BT_3806 – Translocation and assembly module TamB C-terminal domain-containing protein in Bacteroides thetaiotaomicron

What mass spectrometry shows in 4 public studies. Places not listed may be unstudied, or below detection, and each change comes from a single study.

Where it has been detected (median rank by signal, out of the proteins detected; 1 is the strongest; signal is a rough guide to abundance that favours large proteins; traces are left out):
  cultured cells; rank 830 of 2000 (3 studies, 740 to 1100)
  cultured cells (Bacteroides thetaiotaomicron with Agathobacter rectalis); rank 1300 of 2000 (1 study)

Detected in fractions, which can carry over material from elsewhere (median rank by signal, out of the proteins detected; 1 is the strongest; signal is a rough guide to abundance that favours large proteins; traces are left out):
  cultured cells, membranes; rank 550 of 3200 (1 study)

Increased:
  whole cells of Bacteroides thetaiotaomicron VPI-5482; BT1221 (G6PDH) deletion vs wild type: 1.5× (n=6)

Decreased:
  whole cells of Bacteroides thetaiotaomicron VPI-5482; ppGpp0 in rokA deletion vs rokA deletion alone: 1.8× (n=5)